# MATN4 (Matrilin 4) in Bos taurus

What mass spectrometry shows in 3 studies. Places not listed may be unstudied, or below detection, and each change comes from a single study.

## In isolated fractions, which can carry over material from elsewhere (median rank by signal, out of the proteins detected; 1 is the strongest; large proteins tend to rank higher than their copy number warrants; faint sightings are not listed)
* articular cartilage, culture medium  no. 130 of 470 (1 study)
* uterine fluid, extracellular vesicles  no. 240 of 1200 (1 study)

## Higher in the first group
* pools of 4 in vivo-developed embryos from Holstein donor cows; blastocyst vs 8-12 cell stage: quantified only in blastocyst (n=4)

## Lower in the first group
* culture medium of knee articular cartilage explants from 1-2-week-old calves; dexamethasone vs untreated: 1.7× (n=3)